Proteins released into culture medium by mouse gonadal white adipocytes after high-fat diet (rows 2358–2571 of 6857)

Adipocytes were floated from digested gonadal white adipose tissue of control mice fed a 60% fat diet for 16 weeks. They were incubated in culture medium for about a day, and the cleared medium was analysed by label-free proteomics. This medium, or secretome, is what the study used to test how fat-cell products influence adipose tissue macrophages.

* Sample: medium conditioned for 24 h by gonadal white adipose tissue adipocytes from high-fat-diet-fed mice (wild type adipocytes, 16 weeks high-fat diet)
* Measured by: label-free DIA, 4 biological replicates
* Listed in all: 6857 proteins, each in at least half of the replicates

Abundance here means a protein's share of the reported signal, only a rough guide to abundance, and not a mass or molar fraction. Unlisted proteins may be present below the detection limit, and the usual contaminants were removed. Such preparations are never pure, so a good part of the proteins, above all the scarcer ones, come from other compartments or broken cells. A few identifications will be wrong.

2358. Tor1aip1 Torsin-1A-interacting protein 1 — 37 ppm, known location: nucleus
2359. Ndufs6 NADH dehydrogenase [ubiquinone] iron-sulfur protein 6, mitochondrial — 37 ppm, known location: mitochondrion
2360. Hspbp1 Hsp70-binding protein 1 — 37 ppm
2361. Nup214 Nuclear pore complex protein Nup214 — 37 ppm, known location: nucleus and nuclear pore complex
2362. Adck5 Uncharacterized aarF domain-containing protein kinase 5 — 37 ppm, known location: membrane
2363. Ptk2 Focal adhesion kinase 1 — 37 ppm, known location: cell junction and focal adhesion
2364. Npepl1 Probable aminopeptidase NPEPL1 — 37 ppm
2365. Wdr82 WD repeat-containing protein 82 — 37 ppm, known location: nucleus and chromosome
2366. Nae1 NEDD8-activating enzyme E1 regulatory subunit — 37 ppm, known location: cell membrane
2367. Myo18a Unconventional myosin-XVIIIa — 37 ppm, known location: Golgi and cytoplasm
2368. Trem2 Triggering receptor expressed on myeloid cells 2 — 37 ppm, known location: cell membrane and secreted
2369. Tktl2 Transketolase-like protein 2 — 37 ppm
2370. Ppcdc Phosphopantothenoylcysteine decarboxylase — 37 ppm
2371. Igtp Immunity-related GTPase family M protein 3 — 37 ppm, known location: endoplasmic reticulum and cytoplasmic vesicle membrane
2372. Mapk9 Mitogen-activated protein kinase 9 — 37 ppm, known location: cytoplasm and nucleus
2373. Bnip1 Vesicle transport protein SEC20 — 37 ppm, known location: endoplasmic reticulum and mitochondrion
2374. Nadk NAD kinase — 37 ppm
2375. Plxna2 Plexin-A2 — 37 ppm, known location: cell membrane
2376. Rgma Repulsive guidance molecule A — 37 ppm, known location: cell membrane
2377. Rabggta Geranylgeranyl transferase type-2 subunit alpha — 37 ppm
2378. Ccdc80 Coiled-coil domain-containing protein 80 — 37 ppm, known location: secreted and extracellular space
2379. Supv3l1 ATP-dependent RNA helicase SUPV3L1, mitochondrial — 37 ppm, known location: nucleus and mitochondrion
2380. Fen1 Flap endonuclease 1 — 36 ppm, known location: nucleus and nucleolus
2381. Trmt112 Multifunctional methyltransferase subunit TRM112-like protein — 36 ppm, known location: nucleus and nucleoplasm
2382. Tbxas1 Thromboxane-A synthase — 36 ppm, known location: endoplasmic reticulum
2383. Pfas Phosphoribosylformylglycinamidine synthase — 36 ppm, known location: cytoplasm
2384. Lsp1 Lymphocyte-specific protein 1 — 36 ppm, known location: cell membrane
2385. Polr2g DNA-directed RNA polymerase II subunit RPB7 — 36 ppm, known location: nucleus
2386. Suclg2 Succinate--CoA ligase [GDP-forming] subunit beta, mitochondrial — 36 ppm, known location: mitochondrion
2387. Tra2b Transformer-2 protein homolog beta — 36 ppm, known location: nucleus
2388. Shank3 SH3 and multiple ankyrin repeat domains protein 3 — 36 ppm, known location: cytoplasm and synapse
2389. Abhd15 Protein ABHD15 — 36 ppm, known location: secreted
2390. Phpt1 14 kDa phosphohistidine phosphatase — 36 ppm, known location: cytoplasm
2391. Spart Spartin — 36 ppm, known location: cytoplasm and midbody
2392. Colgalt1 Procollagen galactosyltransferase 1 — 36 ppm, known location: endoplasmic reticulum
2393. Hrg Histidine-rich glycoprotein — 36 ppm, known location: secreted
2394. Abcc3 ATP-binding cassette sub-family C member 3 — 36 ppm, known location: basolateral cell membrane and basal cell membrane
2395. Rcn3 Reticulocalbin-3 — 36 ppm, known location: endoplasmic reticulum
2396. Iqsec1 IQ motif and SEC7 domain-containing protein 1 — 36 ppm, known location: cytoplasm and nucleus
2397. Slc35a4 — 36 ppm
2398. Hgs Hepatocyte growth factor-regulated tyrosine kinase substrate — 36 ppm, known location: cytoplasm and early endosome membrane
2399. Sumo1 Small ubiquitin-related modifier 1 — 36 ppm, known location: nucleus and cytoplasm
2400. Mars1 Methionine--tRNA ligase, cytoplasmic — 36 ppm, known location: cytoplasm and cytosol
2401. Exoc4 Exocyst complex component 4 — 36 ppm, known location: midbody and midbody ring
2402. Coasy Bifunctional coenzyme A synthase — 36 ppm, known location: cytoplasm and mitochondrion
2403. Sdhc Succinate dehydrogenase cytochrome b560 subunit, mitochondrial — 36 ppm, known location: mitochondrion
2404. Slc38a10 Solute carrier family 38 member 10 — 36 ppm, known location: membrane
2405. Pakap PALM2-AKAP2 fusion protein — 36 ppm, known location: apical cell membrane
2406. Sec62 Translocation protein SEC62 — 36 ppm, known location: endoplasmic reticulum
2407. Tmem30a Cell cycle control protein 50A — 36 ppm, known location: membrane and cell membrane
2408. Csmd2 CUB and Sushi multiple domains 2 — 36 ppm
2409. Kank2 KN motif and ankyrin repeat domain-containing protein 2 — 36 ppm, known location: cytoplasm and mitochondrion
2410. Ndufa2 NADH dehydrogenase [ubiquinone] 1 alpha subcomplex subunit 2 — 36 ppm, known location: mitochondrion
2411. Ankrd35 Ankyrin repeat domain 35 — 36 ppm
2412. Mecp2 Methyl-CpG-binding protein 2 — 36 ppm, known location: nucleus
2413. Fkbp7 Peptidyl-prolyl cis-trans isomerase FKBP7 — 36 ppm, known location: endoplasmic reticulum
2414. Osbpl11 Oxysterol-binding protein-related protein 11 — 36 ppm, known location: late endosome membrane and Golgi
2415. Sdhaf4 Succinate dehydrogenase assembly factor 4, mitochondrial — 36 ppm, known location: mitochondrion
2416. Nmi N-myc-interactor — 36 ppm, known location: cytoplasm and nucleus
2417. Appl1 DCC-interacting protein 13-alpha — 36 ppm, known location: early endosome membrane and nucleus
2418. Dnm1l Dynamin-1-like protein — 36 ppm, known location: cytoplasm and cytosol
2419. Dlgap4 Disks large-associated protein 4 — 36 ppm, known location: membrane
2420. Kyat1 Kynurenine--oxoglutarate transaminase 1 — 36 ppm, known location: cytoplasm and cytosol
2421. Ptges2 Prostaglandin E synthase 2 — 35 ppm, known location: Golgi and nucleus
2422. Pigt GPI-anchor transamidase component PIGT — 35 ppm, known location: endoplasmic reticulum
2423. Eif1ax Eukaryotic translation initiation factor 1A, X-chromosomal — 35 ppm, known location: cytoplasm
2424. Ppp3cb Serine/threonine-protein phosphatase 2B catalytic subunit beta isoform — 35 ppm, known location: cytoplasm
2425. Anks1a Ankyrin repeat and SAM domain-containing protein 1A — 35 ppm, known location: cytoplasm and cell projection
2426. Dglucy D-glutamate cyclase, mitochondrial — 35 ppm, known location: mitochondrion
2427. Rac2 Ras-related C3 botulinum toxin substrate 2 — 35 ppm, known location: cytoplasm and membrane
2428. Acsl5 Long-chain-fatty-acid--CoA ligase 5 — 35 ppm, known location: mitochondrion and endoplasmic reticulum
2429. Pygl Glycogen phosphorylase, liver form — 35 ppm, known location: cytoplasm and cytosol
2430. Rheb GTP-binding protein Rheb — 35 ppm, known location: endomembrane system and lysosome
2431. Ndufa12 NADH dehydrogenase [ubiquinone] 1 alpha subcomplex subunit 12 — 35 ppm, known location: mitochondrion
2432. Fahd2a Oxaloacetate tautomerase Fahd2a, mitochondrial — 35 ppm, known location: mitochondrion
2433. Smu1 WD40 repeat-containing protein SMU1 — 35 ppm, known location: cytoplasm and nucleus
2434. Eif4a3 Eukaryotic initiation factor 4A-III — 35 ppm, known location: nucleus and cytoplasm
2435. Trex1 Three-prime repair exonuclease 1 — 35 ppm, known location: nucleus and cytoplasm
2436. Dok2 Docking protein 2 — 35 ppm
2437. Q9CRC3 UPF0235 protein C15orf40 homolog — 35 ppm
2438. Chmp6 Charged multivesicular body protein 6 — 35 ppm, known location: endomembrane system and endosome membrane
2439. Apon Apolipoprotein N — 35 ppm
2440. Birc6 Dual E2 ubiquitin-conjugating enzyme/E3 ubiquitin-protein ligase BIRC6 — 35 ppm, known location: Golgi and endosome
2441. Ube2a Ubiquitin-conjugating enzyme E2 A — 35 ppm, known location: late endosome and lysosome
2442. Gpx7 Glutathione peroxidase 7 — 35 ppm, known location: secreted
2443. Acaa1b 3-ketoacyl-CoA thiolase B, peroxisomal — 35 ppm, known location: peroxisome
2444. Rhot1 Mitochondrial Rho GTPase 1 — 35 ppm, known location: mitochondrion
2445. Arf6 ADP-ribosylation factor 6 — 35 ppm, known location: cytoplasm and cytosol
2446. Lbr Delta(14)-sterol reductase LBR — 35 ppm, known location: nucleus and cytoplasm
2447. Adi1 Acireductone dioxygenase — 35 ppm, known location: cytoplasm and nucleus
2448. Tes Testin — 35 ppm, known location: cytoplasm and cell junction
2449. Mtx1 Metaxin-1 — 35 ppm, known location: mitochondrion
2450. Cbfb Core-binding factor subunit beta — 35 ppm, known location: nucleus
2451. Selenop Selenoprotein P — 35 ppm, known location: secreted
2452. Slitrk4 SLIT and NTRK-like protein 4 — 35 ppm, known location: membrane and cell membrane
2453. Cd200 OX-2 membrane glycoprotein — 35 ppm, known location: cell membrane
2454. Ccar1 Cell division cycle and apoptosis regulator protein 1 — 34 ppm, known location: cytoplasm and perinuclear region
2455. Exoc2 Exocyst complex component 2 — 34 ppm, known location: midbody and midbody ring
2456. Cnn3 Calponin-3 — 34 ppm
2457. Lztfl1 Leucine zipper transcription factor-like protein 1 — 34 ppm, known location: cytoplasm
2458. Supt5h Transcription elongation factor SPT5 — 34 ppm, known location: nucleus
2459. Mrto4 mRNA turnover protein 4 homolog — 34 ppm, known location: nucleus and nucleolus
2460. Tom1l2 TOM1-like protein 2 — 34 ppm
2461. Vkorc1 Vitamin K epoxide reductase complex subunit 1 — 34 ppm, known location: endoplasmic reticulum
2462. Celf2 CUGBP Elav-like family member 2 — 34 ppm, known location: nucleus and cytoplasm
2463. Tmco1 Calcium load-activated calcium channel — 34 ppm, known location: endoplasmic reticulum and Golgi
2464. Gbp9 Guanylate-binding protein 9 — 34 ppm
2465. Lgals8 Galectin-8 — 34 ppm, known location: cytoplasmic vesicle and cytoplasm
2466. Fundc2 FUN14 domain-containing protein 2 — 34 ppm, known location: mitochondrion and nucleus
2467. Pofut1 GDP-fucose protein O-fucosyltransferase 1 — 34 ppm, known location: endoplasmic reticulum
2468. Parvb Beta-parvin — 34 ppm, known location: cell junction and focal adhesion
2469. Inf2 Inverted formin-2 — 34 ppm, known location: cytoplasm and perinuclear region
2470. Gstt3 Glutathione S-transferase theta-3 — 34 ppm, known location: cytoplasm
2471. Arsa Arylsulfatase A — 34 ppm, known location: endoplasmic reticulum and lysosome
2472. Stat5b Signal transducer and activator of transcription 5B — 34 ppm, known location: cytoplasm and nucleus
2473. Cd38 ADP-ribosyl cyclase/cyclic ADP-ribose hydrolase 1 — 34 ppm, known location: membrane
2474. Trappc4 Trafficking protein particle complex subunit 4 — 34 ppm, known location: postsynaptic cell membrane and Golgi
2475. Brox BRO1 domain-containing protein BROX — 34 ppm, known location: nucleus
2476. Epb41 Protein 4.1 — 34 ppm, known location: nucleus and cytoplasm
2477. Wdr48 WD repeat-containing protein 48 — 34 ppm, known location: nucleus and cytoplasm
2478. Ctbp1 C-terminal-binding protein 1 — 34 ppm, known location: cytoplasm and nucleus
2479. A630010A05Rik — 34 ppm
2480. Rragc Ras-related GTP-binding protein C — 34 ppm, known location: cytoplasm and nucleus
2481. Smox Spermine oxidase — 34 ppm, known location: cytoplasm and nucleus
2482. Ggct Gamma-glutamylcyclotransferase — 34 ppm
2483. Tacc1 Transforming acidic coiled-coil-containing protein 1 — 34 ppm, known location: cytoplasm and nucleus
2484. Cpb2 Carboxypeptidase B2 — 34 ppm, known location: secreted
2485. Rraga Ras-related GTP-binding protein A — 34 ppm, known location: cytoplasm and nucleus
2486. P3h1 Prolyl 3-hydroxylase 1 — 33 ppm, known location: endoplasmic reticulum and secreted
2487. Nudt19 Acyl-coenzyme A diphosphatase NUDT19 — 33 ppm, known location: peroxisome
2488. Mtarc1 Mitochondrial amidoxime-reducing component 1 — 33 ppm, known location: mitochondrion and membrane
2489. Cnot1 CCR4-NOT transcription complex subunit 1 — 33 ppm, known location: cytoplasm and p-body
2490. Lhpp Phospholysine phosphohistidine inorganic pyrophosphate phosphatase — 33 ppm, known location: cytoplasm and nucleus
2491. Eif2b5 Translation initiation factor eIF2B subunit epsilon — 33 ppm, known location: cytoplasm and cytosol
2492. Ap1s1 AP-1 complex subunit sigma-1A — 33 ppm, known location: Golgi and cytoplasmic vesicle membrane
2493. Atg3 Ubiquitin-like-conjugating enzyme ATG3 — 33 ppm, known location: cytoplasm
2494. Dock1 Dedicator of cytokinesis protein 1 — 33 ppm, known location: cytoplasm and membrane
2495. Nsun2 RNA cytosine C(5)-methyltransferase NSUN2 — 33 ppm, known location: nucleus and nucleolus
2496. Rufy1 RUN and FYVE domain-containing protein 1 — 33 ppm, known location: early endosome membrane
2497. Tmem120b Transmembrane protein 120B — 33 ppm, known location: nucleus
2498. Diablo Diablo IAP-binding mitochondrial protein — 33 ppm, known location: mitochondrion and cytoplasm
2499. Akap13 A-kinase anchor protein 13 — 33 ppm, known location: cytoplasm and cytosol
2500. Dnajc13 DnaJ heat shock protein family (Hsp40) member C13 — 33 ppm
2501. Itgax Integrin alpha-X — 33 ppm, known location: membrane
2502. Kif5a Kinesin heavy chain isoform 5A — 33 ppm, known location: cytoplasm and perinuclear region
2503. Fabp7 Fatty acid-binding protein, brain — 33 ppm, known location: cytoplasm
2504. Suox Sulfite oxidase, mitochondrial — 33 ppm, known location: mitochondrion
2505. Skic8 Superkiller complex protein 8 — 33 ppm, known location: nucleus and cytoplasm
2506. Dok1 Docking protein 1 — 33 ppm, known location: cytoplasm and nucleus
2507. Hdac2 Histone deacetylase 2 — 33 ppm, known location: nucleus and cytoplasm
2508. Pik3c3 Phosphatidylinositol 3-kinase catalytic subunit type 3 — 33 ppm, known location: midbody and late endosome
2509. Atp13a1 Endoplasmic reticulum transmembrane helix translocase — 33 ppm, known location: endoplasmic reticulum
2510. Upf1 Regulator of nonsense transcripts 1 — 33 ppm, known location: cytoplasm and p-body
2511. Atp6v0d2 V-type proton ATPase subunit d 2 — 33 ppm
2512. Sdf2l1 Stromal cell-derived factor 2-like protein 1 — 33 ppm, known location: endoplasmic reticulum
2513. L3hypdh Trans-L-3-hydroxyproline dehydratase — 33 ppm
2514. Stxbp3 Syntaxin-binding protein 3 — 33 ppm, known location: cytoplasm and cytosol
2515. Nherf1 Na(+)/H(+) exchange regulatory cofactor NHE-RF1 — 33 ppm, known location: cytoplasm and apical cell membrane
2516. Vps35l VPS35 endosomal protein-sorting factor-like — 33 ppm, known location: membrane and endosome
2517. Abat 4-aminobutyrate aminotransferase, mitochondrial — 33 ppm, known location: mitochondrion
2518. Ppp4c Serine/threonine-protein phosphatase 4 catalytic subunit — 33 ppm, known location: cytoplasm and nucleus
2519. Tbc1d9b TBC1 domain family member 9B — 33 ppm, known location: membrane
2520. Emc4 ER membrane protein complex subunit 4 — 33 ppm, known location: endoplasmic reticulum
2521. Wdr37 WD repeat-containing protein 37 — 33 ppm, known location: cytoplasm and nucleus
2522. Pdlim1 PDZ and LIM domain protein 1 — 33 ppm, known location: cytoplasm and cytoskeleton
2523. Cd302 CD302 antigen — 33 ppm, known location: membrane and cell projection
2524. Camk2g Calcium/calmodulin-dependent protein kinase type II subunit gamma — 33 ppm, known location: sarcoplasmic reticulum membrane
2525. Mzt1 Mitotic-spindle organizing protein 1 — 33 ppm, known location: cytoplasm and cytoskeleton
2526. Sar1b Small COPII coat GTPase SAR1B — 33 ppm, known location: endoplasmic reticulum and Golgi
2527. Ube2v1 Ubiquitin-conjugating enzyme E2 variant 1 — 33 ppm, known location: nucleus
2528. Col27a1 Collagen alpha-1(XXVII) chain — 33 ppm, known location: secreted and extracellular space
2529. Naprt Nicotinate phosphoribosyltransferase — 33 ppm, known location: cytoplasm and cytosol
2530. Kank3 KN motif and ankyrin repeat domain-containing protein 3 — 33 ppm
2531. Mtmr12 Myotubularin-related protein 12 — 33 ppm, known location: cytoplasm and sarcoplasmic reticulum
2532. Acot11 Acyl-coenzyme A thioesterase 11 — 33 ppm, known location: mitochondrion and cytoplasm
2533. Fam114a2 Protein FAM114A2 — 32 ppm
2534. Efnb1 Ephrin-B1 — 32 ppm, known location: cell membrane and membrane raft
2535. Numa1 Nuclear mitotic apparatus protein 1 — 32 ppm, known location: nucleus and nucleoplasm
2536. Nup98 Nuclear pore complex protein Nup98-Nup96 — 32 ppm, known location: nucleus and nuclear pore complex
2537. Vti1a Vesicle transport through interaction with t-SNAREs homolog 1A — 32 ppm, known location: Golgi
2538. Ncoa7 Nuclear receptor coactivator 7 — 32 ppm, known location: nucleus
2539. Gnao1 Guanine nucleotide-binding protein G(o) subunit alpha — 32 ppm, known location: cell membrane and membrane
2540. Cpd Carboxypeptidase D — 32 ppm, known location: cell membrane
2541. Actr1b Beta-centractin — 32 ppm, known location: cytoplasm and cytoskeleton
2542. Fbxo7 F-box only protein 7 — 32 ppm, known location: cytoplasm and nucleus
2543. Gng5c Guanine nucleotide-binding protein subunit gamma — 32 ppm
2544. Dpm3 Dolichol-phosphate mannosyltransferase subunit 3 — 32 ppm, known location: endoplasmic reticulum
2545. Polr2c DNA-directed RNA polymerase II subunit RPB3 — 32 ppm, known location: nucleus
2546. Tor1aip2 Torsin-1A-interacting protein 2 — 32 ppm, known location: endoplasmic reticulum and nucleus
2547. Ap3s1 AP-3 complex subunit sigma-1 — 32 ppm, known location: Golgi and cytoplasmic vesicle membrane
2548. Txnl4a Thioredoxin-like protein 4A — 32 ppm, known location: nucleus
2549. Scamp3 Secretory carrier-associated membrane protein 3 — 32 ppm, known location: membrane
2550. Trappc8 Trafficking protein particle complex 8 — 32 ppm
2551. Nup133 Nuclear pore complex protein Nup133 — 32 ppm, known location: nucleus and nuclear pore complex
2552. Urm1 Ubiquitin-related modifier 1 — 32 ppm, known location: cytoplasm
2553. Acot13 Acyl-coenzyme A thioesterase 13 — 32 ppm, known location: cytoplasm and cytosol
2554. Snap23 Synaptosomal-associated protein 23 — 32 ppm, known location: cell membrane and synapse
2555. Cmc4 Cx9C motif-containing protein 4 — 32 ppm, known location: mitochondrion
2556. Pxmp4 Peroxisomal membrane protein 4 — 32 ppm, known location: peroxisome
2557. C1qtnf9 Complement C1q and tumor necrosis factor-related protein 9 — 32 ppm, known location: secreted
2558. Acad11 Acyl-CoA dehydrogenase family member 11 — 32 ppm, known location: peroxisome and mitochondrion
2559. Adgre1 Adhesion G protein-coupled receptor E1 — 32 ppm, known location: cell membrane
2560. Ripor2 Rho family-interacting cell polarization regulator 2 — 32 ppm, known location: cytoplasm and cytoskeleton
2561. Stim1 Stromal interaction molecule 1 — 32 ppm, known location: cell membrane and endoplasmic reticulum
2562. Rcc1 Regulator of chromosome condensation — 32 ppm, known location: nucleus and chromosome
2563. Rbm8a RNA-binding protein 8A — 32 ppm, known location: nucleus and cytoplasm
2564. Slc9a6 Sodium/hydrogen exchanger 6 — 32 ppm, known location: endosome membrane and recycling endosome membrane
2565. Naxd ATP-dependent (S)-NAD(P)H-hydrate dehydratase — 32 ppm, known location: mitochondrion
2566. Fnta Protein farnesyltransferase/geranylgeranyltransferase type-1 subunit alpha — 32 ppm
2567. Fabp3 Fatty acid-binding protein, heart — 32 ppm, known location: cytoplasm
2568. Cd274 Programmed cell death 1 ligand 1 — 32 ppm, known location: cell membrane and early endosome membrane
2569. Cyba Cytochrome b-245 light chain — 32 ppm, known location: cell membrane
2570. Gorasp1 Golgi reassembly-stacking protein 1 — 32 ppm, known location: Golgi
2571. Chmp5 Charged multivesicular body protein 5 — 32 ppm, known location: cytoplasm and cytosol